## trpD Anthranilate phosphoribosyltransferase, Rhizobium favelukesii

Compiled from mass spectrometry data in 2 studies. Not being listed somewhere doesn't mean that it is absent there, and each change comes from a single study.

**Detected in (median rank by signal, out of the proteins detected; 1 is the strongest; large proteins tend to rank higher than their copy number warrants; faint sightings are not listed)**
• cultured cells  no. 370 of 3300 (1 study)

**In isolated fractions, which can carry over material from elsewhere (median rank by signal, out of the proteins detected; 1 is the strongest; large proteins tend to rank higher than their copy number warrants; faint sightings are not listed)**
• cultured cells, membranes  no. 300 of 2800 (1 study)
• cultured cells, cytosol  no. 320 of 1800 (1 study)